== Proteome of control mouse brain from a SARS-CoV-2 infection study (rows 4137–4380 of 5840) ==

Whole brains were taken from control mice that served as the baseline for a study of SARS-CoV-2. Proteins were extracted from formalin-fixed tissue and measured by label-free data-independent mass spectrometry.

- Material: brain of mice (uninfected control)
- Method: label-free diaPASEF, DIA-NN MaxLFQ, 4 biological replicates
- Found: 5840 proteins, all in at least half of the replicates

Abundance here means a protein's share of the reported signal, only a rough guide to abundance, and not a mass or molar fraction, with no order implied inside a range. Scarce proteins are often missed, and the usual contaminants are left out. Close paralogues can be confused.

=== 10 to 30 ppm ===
- Abcc4
- Abcc9
- Abcd2
- Abhd17a
- Abhd5
- Adarb1
- Adissp
- Agpat4
- Agtpbp1
- Alg10b
- Alg9
- Angel2
- Ankib1
- Ankrd46
- Ano10
- Ap3m1
- Aplp2
- Arfgap3
- Arhgef17
- Arid1a
- Arl2
- Armh3
- Ate1
- Atg13
- Atrx
- Bag4
- Bckdk
- Bcl11b
- Cacna1c
- Cbr4
- Ccdc51
- Ccdc85a
- Chat
- Chrm1
- Cic
- Ckm
- Clcn2
- Cnot10
- Cnpy4
- Cntn3
- Commd5
- Coq3
- Cpeb3
- Cpne7
- Cpsf3
- Cracd
- Csad
- Csnk1g1/Csnk1g3
- Csnk1g3
- Cstf2/Cstf2t
- Ctbp2
- Cyb5r4
- Ddx23
- Dek
- Dis3
- Dkk3
- Dmxl1
- Dnajc3
- Dpm1
- Eeig1
- Egln1
- Eid2
- Eif2b1
- Elp5
- Enpp5
- Entpd3
- Epg5
- Ephb2
- Erlec1
- Fam171a1
- Fam171b
- Fam91a1
- Fbl
- Fbxo42
- Fbxo6
- Fhit
- Flnb
- Focad
- Frs2
- Gdpd5
- Golga3
- Gosr2
- Gprasp2
- Grsf1
- Gstt3
- H1f10
- Hars2
- Heca
- Hspa12b
- Hspa13
- Ica1
- Icmt
- Ifit2
- Ighg2c
- Igkc
- Insr
- Ipo11
- Jph1
- Kcna3
- Kcnt1
- Kidins220
- Lclat1
- Lmf1
- Lpcat1
- Lrrc4b
- Lrrc8b
- Lrrc8c
- Lrrtm2
- Lsm1
- Lyst
- Mapk8
- Mbd3
- Mctp1
- Mindy1
- Mmp17
- Mpped2
- Mrpl37
- Mrpl39
- Mrpl43
- Mrpl50
- Mrps30
- Mtmr12
- Mtres1
- Mvd
- Mydgf
- Myh11
- Myl6b
- Nbas
- Ncbp1
- Nipa1
- Nos1ap
- Nufip2
- Nup107
- Nup214
- Nup88
- Nwd1
- Ogfrl1
- P2rx7
- Pak6
- Paqr4
- Parp1
- Pbdc1
- Pcif1
- Pcna
- Pelp1
- Phkg2
- Pih1d1
- Pik3ca
- Pisd
- Plcb3
- Plin3
- Pllp
- Plxnc1
- Pmm2
- Pmvk
- Pnkp
- Polr2d
- Pou3f1/Pou3f2/Pou3f3
- Ppp1r3g
- Prelp
- Prpf38b
- Ptma
- Ptprt
- Pum1
- Pum2
- Pym1
- Q9D9H8 (Mitochondrial protein C2orf69 homolog)
- Rabggtb
- Ranbp6
- Rbm15
- Rela
- Rgs7bp
- Ring1
- Rnf25
- Rnps1
- Rpl29
- Rps6ka3
- Rps6kb1
- Rsl1d1
- Rusf1
- Samhd1
- Sardh
- Satb1/Satb2
- Sbno1
- Scaper
- Scn3b
- Sdk2
- Sec24a
- Serinc5
- Serpinf2
- Serpinh1
- Slc5a6
- Slitrk1
- Snx16
- Sphkap
- Spock3
- Sppl2b
- Spta1
- Srgap1
- Stard10
- Stat5b
- Stim2
- Stx4
- Stx8
- Sumo1
- Sun1
- Supt4h1a/Supt4h1b
- Syt17
- Syvn1
- Taf4
- Tbc1d5
- Tbcc
- Tbce
- Tbl1xr1
- Tgfbrap1
- Thbs4
- Tmem119
- Tmem35a
- Tmtc3
- Tns3
- Tpd52l1
- Trhde
- Tsen34
- Tstd3
- Tubgcp4
- Ubl3
- Ubp1
- Ugt8
- Uqcc1
- Usp10
- Usp39
- Vav1
- Vldlr
- Vma12
- Vwa1
- Washc1
- Wdr20
- Xpo6
- Zc3h7b
- Zc3hc1
- Zdhhc17
- Znf365
- Znf512
- Zyx